Trypanosoma brucei Tb927.11.2130, proteasome regulatory non-ATP-ase subunit 3

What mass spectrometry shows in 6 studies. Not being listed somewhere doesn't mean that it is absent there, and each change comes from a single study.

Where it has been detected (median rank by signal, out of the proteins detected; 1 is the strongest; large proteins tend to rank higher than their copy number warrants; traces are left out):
• bloodstream form: no. 820 of 3900 (1 study)
• cultured cells: no. 850 of 3700 (4 studies, 510 to 910)

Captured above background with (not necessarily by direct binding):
• anti-HA pull-downs from cytoplasmic extracts of Trypanosoma brucei procyclic cells | HA-EIF4AI DQAD pull-down vs control beads with parental extract | 3.7-fold (n=3)